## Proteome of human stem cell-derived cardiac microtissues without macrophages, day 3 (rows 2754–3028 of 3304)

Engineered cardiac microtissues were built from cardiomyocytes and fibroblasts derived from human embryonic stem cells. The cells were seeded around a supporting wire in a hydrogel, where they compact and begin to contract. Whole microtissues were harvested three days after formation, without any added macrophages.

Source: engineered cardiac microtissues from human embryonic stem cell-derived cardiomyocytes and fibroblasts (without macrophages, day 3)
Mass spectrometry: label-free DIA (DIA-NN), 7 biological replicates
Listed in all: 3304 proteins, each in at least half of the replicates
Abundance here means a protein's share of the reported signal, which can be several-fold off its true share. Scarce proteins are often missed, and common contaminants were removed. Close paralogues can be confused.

SIRT5 (NAD-dependent protein deacylase sirtuin-5, mitochondrial) [Q9NXA8]; 28 ppm
BCL2L1 (Bcl-2-like protein 1) [Q07817]; 28 ppm
LSM2 (U6 snRNA-associated Sm-like protein LSm2) [Q9Y333]; 28 ppm
ATRX (Transcriptional regulator ATRX) [P46100]; 28 ppm
SCAF4 (SR-related and CTD-associated factor 4) [O95104]; 28 ppm
PTGR3 (Prostaglandin reductase 3) [Q8N4Q0]; 28 ppm
TSC22D3 (TSC22 domain family protein 3) [Q99576]; 28 ppm
TAPBP (Tapasin) [O15533]; 28 ppm
HSPBP1 (Hsp70-binding protein 1) [Q9NZL4]; 28 ppm
SMARCA5 (SWI/SNF-related matrix-associated actin-dependent regulator of chromatin subfamily A member 5) [O60264]; 27 ppm
RMND1 (Required for meiotic nuclear division protein 1 homolog) [Q9NWS8]; 27 ppm
NAA50 (N-alpha-acetyltransferase 50) [Q9GZZ1]; 27 ppm
MBNL1 (Muscleblind-like protein 1) [Q9NR56]; 27 ppm
DCUN1D1 (DCN1-like protein 1) [Q96GG9]; 27 ppm
MRPS35 (Small ribosomal subunit protein mS35) [P82673]; 27 ppm
SERINC1 (Serine incorporator 1) [Q9NRX5]; 27 ppm
NEDD4L (E3 ubiquitin-protein ligase NEDD4-like) [Q96PU5]; 27 ppm
MAP2K4 (Dual specificity mitogen-activated protein kinase kinase 4) [P45985]; 27 ppm
AGPAT5 (1-acyl-sn-glycerol-3-phosphate acyltransferase epsilon) [Q9NUQ2]; 27 ppm
RFC2 (Replication factor C subunit 2) [P35250]; 27 ppm
GEMIN5 (Gem-associated protein 5) [Q8TEQ6]; 27 ppm
LRRC8A (Volume-regulated anion channel subunit LRRC8A) [Q8IWT6]; 27 ppm
FSTL1 (Follistatin-related protein 1) [Q12841]; 27 ppm
FBLIM1 (Filamin-binding LIM protein 1) [Q8WUP2]; 27 ppm
CALB2 (Calretinin) [P22676]; 27 ppm
RABGAP1 (Rab GTPase-activating protein 1) [Q9Y3P9]; 27 ppm
TSC22D4 (TSC22 domain family protein 4) [Q9Y3Q8]; 27 ppm
DYNLL2 (Dynein light chain 2, cytoplasmic) [Q96FJ2]; 27 ppm
TOMM5 (Mitochondrial import receptor subunit TOM5 homolog) [Q8N4H5]; 27 ppm
ACOX2 (Peroxisomal acyl-coenzyme A oxidase 2) [Q99424]; 27 ppm
USP39 (Ubiquitin carboxyl-terminal hydrolase 39) [Q53GS9]; 27 ppm
TOMM34 (Mitochondrial import receptor subunit TOM34) [Q15785]; 27 ppm
AUH (Methylglutaconyl-CoA hydratase, mitochondrial) [Q13825]; 27 ppm
ACTN3 (Alpha-actinin-3) [Q08043]; 27 ppm
MRPL27 (Large ribosomal subunit protein bL27m) [Q9P0M9]; 27 ppm
COA6 (Cytochrome c oxidase assembly factor 6 homolog) [Q5JTJ3]; 27 ppm
SQSTM1 (Sequestosome-1) [Q13501]; 27 ppm
APPL1 (DCC-interacting protein 13-alpha) [Q9UKG1]; 27 ppm
XRCC4 (DNA repair protein XRCC4) [Q13426]; 27 ppm
CTBS (Di-N-acetylchitobiase) [Q01459]; 27 ppm
DPP9 (Dipeptidyl peptidase 9) [Q86TI2]; 27 ppm
SEPTIN5 (Septin-5) [Q99719]; 27 ppm
NOLC1 (Nucleolar and coiled-body phosphoprotein 1) [Q14978]; 26 ppm
AKT1 (RAC-alpha serine/threonine-protein kinase) [P31749]; 26 ppm
EXOC5 (Exocyst complex component 5) [O00471]; 26 ppm
PPP1CC (Serine/threonine-protein phosphatase PP1-gamma catalytic subunit) [P36873]; 26 ppm
DIAPH1 (Protein diaphanous homolog 1) [O60610]; 26 ppm
MESD (LRP chaperone MESD) [Q14696]; 26 ppm
PRPF38A (Pre-mRNA-splicing factor 38A) [Q8NAV1]; 26 ppm
PNN (Pinin) [Q9H307]; 26 ppm
SLC25A22 (Mitochondrial glutamate carrier 1) [Q9H936]; 26 ppm
SPG21 (Maspardin) [Q9NZD8]; 26 ppm
HSD17B11 (Estradiol 17-beta-dehydrogenase 11) [Q8NBQ5]; 26 ppm
NUP62 (Nuclear pore glycoprotein p62) [P37198]; 26 ppm
AAMP (Angio-associated migratory cell protein) [Q13685]; 26 ppm
SMPD4 (Sphingomyelin phosphodiesterase 4) [Q9NXE4]; 26 ppm
CASK (Peripheral plasma membrane protein CASK) [O14936]; 26 ppm
OSBPL9 (Oxysterol-binding protein-related protein 9) [Q96SU4]; 26 ppm
ATP6AP1 (V-type proton ATPase subunit S1) [Q15904]; 26 ppm
LPCAT1 (Lysophosphatidylcholine acyltransferase 1) [Q8NF37]; 26 ppm
RAB3GAP1 (Rab3 GTPase-activating protein catalytic subunit) [Q15042]; 26 ppm
PDLIM4 (PDZ and LIM domain protein 4) [P50479]; 26 ppm
VPS26B (Vacuolar protein sorting-associated protein 26B) [Q4G0F5]; 26 ppm
GJA1 (Gap junction alpha-1 protein) [P17302]; 26 ppm
FKBP15 (FK506-binding protein 15) [Q5T1M5]; 26 ppm
MAP2K6 (Dual specificity mitogen-activated protein kinase kinase 6) [P52564]; 26 ppm
RRAD (GTP-binding protein RAD) [P55042]; 26 ppm
NAA10 (N-alpha-acetyltransferase 10) [P41227]; 26 ppm
SLC35A4 (SLC35A4 upstream open reading frame protein) [L0R6Q1]; 26 ppm
GTF3C5 (General transcription factor 3C polypeptide 5) [Q9Y5Q8]; 26 ppm
TBC1D17 (TBC1 domain family member 17) [Q9HA65]; 25 ppm
POLR2H (DNA-directed RNA polymerases I, II, and III subunit RPABC3) [P52434]; 25 ppm
PDXP (Chronophin) [Q96GD0]; 25 ppm
MRPL21 (Large ribosomal subunit protein bL21m) [Q7Z2W9]; 25 ppm
CSTF1 (Cleavage stimulation factor subunit 1) [Q05048]; 25 ppm
UTP4 (U3 small nucleolar RNA-associated protein 4 homolog) [Q969X6]; 25 ppm
EIF1 (Eukaryotic translation initiation factor 1) [P41567]; 25 ppm
USP13 (Ubiquitin carboxyl-terminal hydrolase 13) [Q92995]; 25 ppm
CMTR1 (Cap-specific mRNA (nucleoside-2'-O-)-methyltransferase 1) [Q8N1G2]; 25 ppm
SDF2 (Stromal cell-derived factor 2) [Q99470]; 25 ppm
ADPRS (ADP-ribosylhydrolase ARH3) [Q9NX46]; 25 ppm
PI4KA (Phosphatidylinositol 4-kinase alpha) [P42356]; 25 ppm
TXNRD2 (Thioredoxin reductase 2, mitochondrial) [Q9NNW7]; 25 ppm
KPNA1 (Importin subunit alpha-5) [P52294]; 25 ppm
PPCS (Phosphopantothenate--cysteine ligase) [Q9HAB8]; 25 ppm
ERGIC3 (Endoplasmic reticulum-Golgi intermediate compartment protein 3) [Q9Y282]; 25 ppm
CAMK2A (Calcium/calmodulin-dependent protein kinase type II subunit alpha) [Q9UQM7]; 25 ppm
ERLEC1 (Endoplasmic reticulum lectin 1) [Q96DZ1]; 25 ppm
ATE1 (Arginyl-tRNA--protein transferase 1) [O95260]; 25 ppm
PROS1 (Vitamin K-dependent protein S) [P07225]; 25 ppm
VPS26C (Vacuolar protein sorting-associated protein 26C) [O14972]; 25 ppm
ZNF512 (Zinc finger protein 512) [Q96ME7]; 25 ppm
CLASP2 (CLIP-associating protein 2) [O75122]; 25 ppm
PDS5B (Sister chromatid cohesion protein PDS5 homolog B) [Q9NTI5]; 25 ppm
PELO (Protein pelota homolog) [Q9BRX2]; 25 ppm
RAD23A (UV excision repair protein RAD23 homolog A) [P54725]; 25 ppm
HINT3 (Adenosine 5'-monophosphoramidase HINT3) [Q9NQE9]; 25 ppm
PAWR (PRKC apoptosis WT1 regulator protein) [Q96IZ0]; 25 ppm
DNAAF5 (Dynein axonemal assembly factor 5) [Q86Y56]; 25 ppm
MEIS2 (Homeobox protein Meis2) [O14770]; 25 ppm
PPP2R5E (Serine/threonine-protein phosphatase 2A 56 kDa regulatory subunit epsilon isoform) [Q16537]; 25 ppm
ABI2 (Abl interactor 2) [Q9NYB9]; 25 ppm
MRPS18A (Large ribosomal subunit protein mL66) [Q9NVS2]; 25 ppm
SAMHD1 (Deoxynucleoside triphosphate triphosphohydrolase SAMHD1) [Q9Y3Z3]; 25 ppm
HERC4 (Probable E3 ubiquitin-protein ligase HERC4) [Q5GLZ8]; 24 ppm
SNF8 (Vacuolar-sorting protein SNF8) [Q96H20]; 24 ppm
ALG11 (GDP-Man:Man(3)GlcNAc(2)-PP-Dol alpha-1,2-mannosyltransferase) [Q2TAA5]; 24 ppm
COQ8A (Atypical kinase COQ8A, mitochondrial) [Q8NI60]; 24 ppm
FAM120B (Constitutive coactivator of peroxisome proliferator-activated receptor gamma) [Q96EK7]; 24 ppm
XPO5 (Exportin-5) [Q9HAV4]; 24 ppm
WFS1 (Wolframin) [O76024]; 24 ppm
GTF2F2 (General transcription factor IIF subunit 2) [P13984]; 24 ppm
MARK2 (Serine/threonine-protein kinase MARK2) [Q7KZI7]; 24 ppm
THOC2 (THO complex subunit 2) [Q8NI27]; 24 ppm
RELA (Transcription factor p65) [Q04206]; 24 ppm
PLCG1 (1-phosphatidylinositol 4,5-bisphosphate phosphodiesterase gamma-1) [P19174]; 24 ppm
SLC30A7 (Zinc transporter 7) [Q8NEW0]; 24 ppm
FARS2 (Phenylalanine--tRNA ligase, mitochondrial) [O95363]; 24 ppm
GPD1L (Glycerol-3-phosphate dehydrogenase 1-like protein) [Q8N335]; 24 ppm
PPP1R18 (Phostensin) [Q6NYC8]; 24 ppm
CD99L2 (CD99 antigen-like protein 2) [Q8TCZ2]; 24 ppm
SLTM (SAFB-like transcription modulator) [Q9NWH9]; 24 ppm
FN3K (Fructosamine-3-kinase) [Q9H479]; 24 ppm
GOSR2 (Golgi SNAP receptor complex member 2) [O14653]; 24 ppm
TXLNB (Beta-taxilin) [Q8N3L3]; 24 ppm
GOLGA2 (Golgin subfamily A member 2) [Q08379]; 24 ppm
GLA (Alpha-galactosidase A) [P06280]; 24 ppm
P3H3 (Prolyl 3-hydroxylase 3) [Q8IVL6]; 24 ppm
GPX7 (Glutathione peroxidase 7) [Q96SL4]; 24 ppm
CDK6 (Cyclin-dependent kinase 6) [Q00534]; 24 ppm
POLDIP3 (Polymerase delta-interacting protein 3) [Q9BY77]; 24 ppm
NECTIN2 (Nectin-2) [Q92692]; 24 ppm
MAPRE2 (Microtubule-associated protein RP/EB family member 2) [Q15555]; 24 ppm
RBBP9 (Serine hydrolase RBBP9) [O75884]; 24 ppm
ITGA1 (Integrin alpha-1) [P56199]; 24 ppm
INF2 (Inverted formin-2) [Q27J81]; 24 ppm
PACSIN3 (Protein kinase C and casein kinase substrate in neurons protein 3) [Q9UKS6]; 24 ppm
PKN2 (Serine/threonine-protein kinase N2) [Q16513]; 24 ppm
CHTOP (Chromatin target of PRMT1 protein) [Q9Y3Y2]; 23 ppm
RHOG (Rho-related GTP-binding protein RhoG) [P84095]; 23 ppm
CLIC5 (Chloride intracellular channel protein 5) [Q9NZA1]; 23 ppm
TBC1D9B (TBC1 domain family member 9B) [Q66K14]; 23 ppm
RNF7 (RING-box protein 2) [Q9UBF6]; 23 ppm
ELAPOR2 (Endosome/lysosome-associated apoptosis and autophagy regulator family member 2) [A8MWY0]; 23 ppm
PPTC7 (Protein phosphatase PTC7 homolog) [Q8NI37]; 23 ppm
ITM2B (Integral membrane protein 2B) [Q9Y287]; 23 ppm
VPS36 (Vacuolar protein-sorting-associated protein 36) [Q86VN1]; 23 ppm
PIP4K2A (Phosphatidylinositol 5-phosphate 4-kinase type-2 alpha) [P48426]; 23 ppm
THYN1 (Thymocyte nuclear protein 1) [Q9P016]; 23 ppm
TPMT (Thiopurine S-methyltransferase) [P51580]; 23 ppm
PURB (Transcriptional regulator protein Pur-beta) [Q96QR8]; 23 ppm
APLP2 (Amyloid beta precursor like protein 2) [Q06481]; 23 ppm
FGF2 (Fibroblast growth factor 2) [P09038]; 23 ppm
TRAPPC4 (Trafficking protein particle complex subunit 4) [Q9Y296]; 23 ppm
NUP43 (Nucleoporin Nup43) [Q8NFH3]; 23 ppm
ANKRD1 (Ankyrin repeat domain-containing protein 1) [Q15327]; 23 ppm
VPS28 (Vacuolar protein sorting-associated protein 28 homolog) [Q9UK41]; 23 ppm
RMDN3 (Regulator of microtubule dynamics protein 3) [Q96TC7]; 23 ppm
CD99 (CD99 antigen) [P14209]; 23 ppm
SUPT4H1 (Transcription elongation factor SPT4) [P63272]; 23 ppm
PLEKHA5 (Pleckstrin homology domain-containing family A member 5) [Q9HAU0]; 23 ppm
OSBPL11 (Oxysterol-binding protein-related protein 11) [Q9BXB4]; 23 ppm
ATP11A (Phospholipid-transporting ATPase IH) [P98196]; 23 ppm
CTSS (Cathepsin S) [P25774]; 23 ppm
YTHDF3 (YTH domain-containing family protein 3) [Q7Z739]; 22 ppm
XPR1 (Solute carrier family 53 member 1) [Q9UBH6]; 22 ppm
MKRN2 (E3 ubiquitin-protein ligase makorin-2) [Q9H000]; 22 ppm
FBXO22 (F-box only protein 22) [Q8NEZ5]; 22 ppm
TBC1D13 (TBC1 domain family member 13) [Q9NVG8]; 22 ppm
ACYP2 (Acylphosphatase-2) [P14621]; 22 ppm
MAPKAPK2 (MAP kinase-activated protein kinase 2) [P49137]; 22 ppm
LAMTOR4 (Ragulator complex protein LAMTOR4) [Q0VGL1]; 22 ppm
BOP1 (Ribosome biogenesis protein BOP1) [Q14137]; 22 ppm
WDR36 (WD repeat-containing protein 36) [Q8NI36]; 22 ppm
XPO4 (Exportin-4) [Q9C0E2]; 22 ppm
ANO6 (Anoctamin-6) [Q4KMQ2]; 22 ppm
NUDCD3 (NudC domain-containing protein 3) [Q8IVD9]; 22 ppm
STYXL2 (Serine/threonine/tyrosine-interacting-like protein 2) [Q5VZP5]; 22 ppm
EPB41L1 (Band 4.1-like protein 1) [Q9H4G0]; 22 ppm
D2HGDH (D-2-hydroxyglutarate dehydrogenase, mitochondrial) [Q8N465]; 22 ppm
MRPL51 (Large ribosomal subunit protein mL51) [Q4U2R6]; 22 ppm
POLR1C (DNA-directed RNA polymerases I and III subunit RPAC1) [O15160]; 22 ppm
FERMT1 (Fermitin family homolog 1) [Q9BQL6]; 22 ppm
GOLGA3 (Golgin subfamily A member 3) [Q08378]; 22 ppm
PPP6R3 (Serine/threonine-protein phosphatase 6 regulatory subunit 3) [Q5H9R7]; 22 ppm
SELENOT (Thioredoxin reductase-like selenoprotein T) [P62341]; 22 ppm
PTPN9 (Tyrosine-protein phosphatase non-receptor type 9) [P43378]; 22 ppm
PRRC1 (Protein PRRC1) [Q96M27]; 22 ppm
RPTOR (Regulatory-associated protein of mTOR) [Q8N122]; 21 ppm
PITPNA (Phosphatidylinositol transfer protein alpha isoform) [Q00169]; 21 ppm
CASP8AP2 (CASP8-associated protein 2) [Q9UKL3]; 21 ppm
PARS2 (Probable proline--tRNA ligase, mitochondrial) [Q7L3T8]; 21 ppm
TRAPPC1 (Trafficking protein particle complex subunit 1) [Q9Y5R8]; 21 ppm
BNIP2 (BCL2/adenovirus E1B 19 kDa protein-interacting protein 2) [Q12982]; 21 ppm
STX18 (Syntaxin-18) [Q9P2W9]; 21 ppm
THOC1 (THO complex subunit 1) [Q96FV9]; 21 ppm
ITGA6 (Integrin alpha-6) [P23229]; 21 ppm
SMARCD3 (SWI/SNF-related matrix-associated actin-dependent regulator of chromatin subfamily D member 3) [Q6STE5]; 21 ppm
PEG10 (Retrotransposon-derived protein PEG10) [Q86TG7]; 21 ppm
IBA57 (Iron-sulfur cluster assembly factor IBA57, mitochondrial) [Q5T440]; 21 ppm
CHID1 (Chitinase domain-containing protein 1) [Q9BWS9]; 21 ppm
BMS1 (Ribosome biogenesis protein BMS1 homolog) [Q14692]; 21 ppm
SLC20A2 (Sodium-dependent phosphate transporter 2) [Q08357]; 21 ppm
ZW10 (Centromere/kinetochore protein zw10 homolog) [O43264]; 21 ppm
MRPS6 (Small ribosomal subunit protein bS6m) [P82932]; 21 ppm
ANKRD17/ANKHD1 (Ankyrin repeat domain-containing protein 17) [O75179]; 21 ppm
NUBPL (Iron-sulfur cluster transfer protein NUBPL) [Q8TB37]; 21 ppm
NT5DC3 (5'-nucleotidase domain-containing protein 3) [Q86UY8]; 21 ppm
BPHL (Serine hydrolase BPHL) [Q86WA6]; 21 ppm
PNKP (Bifunctional polynucleotide phosphatase/kinase) [Q96T60]; 21 ppm
ECHDC1 (Ethylmalonyl-CoA decarboxylase) [Q9NTX5]; 21 ppm
RPP30 (Ribonuclease P protein subunit p30) [P78346]; 21 ppm
TLCD4 (TLC domain-containing protein 4) [Q96MV1]; 20 ppm
PDS5A (Sister chromatid cohesion protein PDS5 homolog A) [Q29RF7]; 20 ppm
DNPEP (Aspartyl aminopeptidase) [Q9ULA0]; 20 ppm
SRPX2 (Sushi repeat-containing protein SRPX2) [O60687]; 20 ppm
RAB3GAP2 (Rab3 GTPase-activating protein non-catalytic subunit) [Q9H2M9]; 20 ppm
TTYH3 (Protein tweety homolog 3) [Q9C0H2]; 20 ppm
ATP6V1C1 (V-type proton ATPase subunit C 1) [P21283]; 20 ppm
TOP2A (DNA topoisomerase 2-alpha) [P11388]; 20 ppm
RBM25 (RNA-binding protein 25) [P49756]; 20 ppm
GLIPR2 (Golgi-associated plant pathogenesis-related protein 1) [Q9H4G4]; 20 ppm
CACNA1C (Voltage-dependent L-type calcium channel subunit alpha-1C) [Q13936]; 20 ppm
GPCPD1 (Glycerophosphocholine phosphodiesterase GPCPD1) [Q9NPB8]; 20 ppm
SNAP29 (Synaptosomal-associated protein 29) [O95721]; 20 ppm
DHX29 (ATP-dependent RNA helicase DHX29) [Q7Z478]; 20 ppm
MTUS2 (Microtubule-associated tumor suppressor candidate 2) [Q5JR59]; 20 ppm
RAMAC (RNA guanine-N7 methyltransferase activating subunit) [Q9BTL3]; 20 ppm
FAR1 (Fatty acyl-CoA reductase 1) [Q8WVX9]; 20 ppm
TBCE (Tubulin-specific chaperone E) [Q15813]; 20 ppm
GABARAP (Gamma-aminobutyric acid receptor-associated protein) [O95166]; 20 ppm
VPS11 (Vacuolar protein sorting-associated protein 11 homolog) [Q9H270]; 20 ppm
OSGEP (tRNA N6-adenosine threonylcarbamoyltransferase) [Q9NPF4]; 20 ppm
ARL6IP4 (ADP-ribosylation factor-like protein 6-interacting protein 4) [Q66PJ3]; 20 ppm
ABR (Active breakpoint cluster region-related protein) [Q12979]; 20 ppm
NPNT (Nephronectin) [Q6UXI9]; 20 ppm
DYNLT1 (Dynein light chain Tctex-type 1) [P63172]; 20 ppm
MRPS10 (Small ribosomal subunit protein uS10m) [P82664]; 20 ppm
PPP1R2/PPP1R2B (Protein phosphatase inhibitor 2) [P41236]; 20 ppm
SNX4 (Sorting nexin-4) [O95219]; 19 ppm
HMGA2 (High mobility group protein HMGI-C) [P52926]; 19 ppm
ATL2 (Atlastin-2) [Q8NHH9]; 19 ppm
ME3 (NADP-dependent malic enzyme, mitochondrial) [Q16798]; 19 ppm
GBP2 (Guanylate-binding protein 2) [P32456]; 19 ppm
ATG5 (Autophagy protein 5) [Q9H1Y0]; 19 ppm
HGSNAT (Heparan-alpha-glucosaminide N-acetyltransferase) [Q68CP4]; 19 ppm
ARPP19 (cAMP-regulated phosphoprotein 19) [P56211]; 19 ppm
NEU1 (Sialidase-1) [Q99519]; 19 ppm
COQ3 (Ubiquinone biosynthesis O-methyltransferase, mitochondrial) [Q9NZJ6]; 19 ppm
SPG7 (Mitochondrial inner membrane m-AAA protease component paraplegin) [Q9UQ90]; 19 ppm
UBE2O ((E3-independent) E2 ubiquitin-conjugating enzyme) [Q9C0C9]; 19 ppm
DIP2B (Disco-interacting protein 2 homolog B) [Q9P265]; 19 ppm
DNAJC3 (DnaJ homolog subfamily C member 3) [Q13217]; 19 ppm
TMOD3 (Tropomodulin-3) [Q9NYL9]; 19 ppm
LACTB2 (Endoribonuclease LACTB2) [Q53H82]; 19 ppm
RDH10 (Retinol dehydrogenase 10) [Q8IZV5]; 19 ppm
ENOPH1 (Enolase-phosphatase E1) [Q9UHY7]; 19 ppm
SELENOH (Selenoprotein H) [Q8IZQ5]; 19 ppm
SAE1 (SUMO-activating enzyme subunit 1) [Q9UBE0]; 19 ppm
VPS51 (Vacuolar protein sorting-associated protein 51 homolog) [Q9UID3]; 19 ppm
PUS1 (Pseudouridylate synthase 1 homolog) [Q9Y606]; 19 ppm
ARRB1 (Beta-arrestin-1) [P49407]; 19 ppm
DCUN1D5 (DCN1-like protein 5) [Q9BTE7]; 19 ppm
SLC35F6 (Solute carrier family 35 member F6) [Q8N357]; 19 ppm
VAMP7 (Vesicle-associated membrane protein 7) [P51809]; 19 ppm
GRK2 (Beta-adrenergic receptor kinase 1) [P25098]; 19 ppm
CDS2 (Phosphatidate cytidylyltransferase 2) [O95674]; 19 ppm
STAT6 (Signal transducer and activator of transcription 6) [P42226]; 19 ppm
DKK3 (Dickkopf-related protein 3) [Q9UBP4]; 19 ppm
EXOC1 (Exocyst complex component 1) [Q9NV70]; 18 ppm
NT5C (5'(3')-deoxyribonucleotidase, cytosolic type) [Q8TCD5]; 18 ppm
MATN2 (Matrilin-2) [O00339]; 18 ppm
ATG7 (Ubiquitin-like modifier-activating enzyme ATG7) [O95352]; 18 ppm
ATP6V1F (V-type proton ATPase subunit F) [Q16864]; 18 ppm
WDR3 (WD repeat-containing protein 3) [Q9UNX4]; 18 ppm